Cer 18:0;O/24:1

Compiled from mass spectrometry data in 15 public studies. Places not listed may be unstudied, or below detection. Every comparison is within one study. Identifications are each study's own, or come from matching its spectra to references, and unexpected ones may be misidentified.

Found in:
• blood plasma (Mus musculus) | 4 studies
• blood plasma (Homo sapiens) | 3 studies
• liver (Homo sapiens) | 1 study
• urine (Homo sapiens) | 1 study
• subcutaneous adipose tissue (Homo sapiens) | 1 study
• visceral adipose tissue (Homo sapiens) | 1 study
• feces (Homo sapiens) | 1 study
• bone (Homo sapiens) | 1 study
• aortic valve (Homo sapiens) | 1 study
• MIA PaCa-2 cells (Homo sapiens) | 1 study
• HT-1080 cells (Homo sapiens) | 1 study
• retina (Mus musculus) | 1 study
• choroid/RPE (Mus musculus) | 1 study
• liver (Mus musculus) | 1 study
• heart ventricle (Mus musculus) | 1 study
• CD8+ T cells (Mus musculus) | 1 study
• bone marrow-derived macrophages (Mus musculus) | 1 study

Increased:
• tricuspid aortic valve tissue from female patients with fibro-calcific aortic valve disease; fibrotic vs mildly diseased section: 9.5-fold (n=6)
• tricuspid aortic valve tissue from female patients with fibro-calcific aortic valve disease; calcific vs mildly diseased section: 14-fold (n=6)
• tricuspid aortic valve tissue from male patients with fibro-calcific aortic valve disease; calcific vs mildly diseased section: 4.2-fold (n=8)
• bicuspid aortic valve tissue from female patients with fibro-calcific aortic valve disease; calcific vs mildly diseased section: 13-fold (n=4)
• bicuspid aortic valve tissue from male patients with fibro-calcific aortic valve disease; calcific vs mildly diseased section: 4.4-fold (n=4)

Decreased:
• plasma of aged male C57BL/6J mice; switch to serine-supplemented diet vs continued serine/glycine-depleted diet: 5.9-fold (n=5)
• blood plasma of Ldlr-/- mice fed a high-fat diet; myriocin vs no myriocin, both on trans unsaturated fat high-fat diet: 1.7-fold (n=10)
• blood plasma of 26-week-old female mice; alkylglycerol diet vs standard chow, in non-transgenic mice: 1.6-fold (n=11)
• blood plasma of 26-week-old male mice; alkylglycerol diet vs standard chow, in dilated cardiomyopathy: 1.5-fold (n=8)
• bone marrow-derived macrophages from mice; LPS plus IFNγ vs untreated: 2.6-fold (n=4)
• choroid/RPE (back of the eye) of aged male C57BL/6J mice; serine-supplemented diet vs continued serine/glycine-depleted diet: 4.4-fold (n=4)
• feces of infants and young children; age 24 months vs birth: 11-fold (n=40)
• liver of Ldlr-/- mice fed a high-fat diet; myriocin vs no myriocin, both on cis unsaturated high-fat diet: 2.4-fold (n=9)
• liver of Ldlr-/- mice fed a high-fat diet; myriocin vs no myriocin, both on trans unsaturated high-fat diet: 4-fold (n=9)
• retina of aged male C57BL/6J mice; serine-supplemented diet vs continued serine/glycine-depleted diet: 5.9-fold (n=5)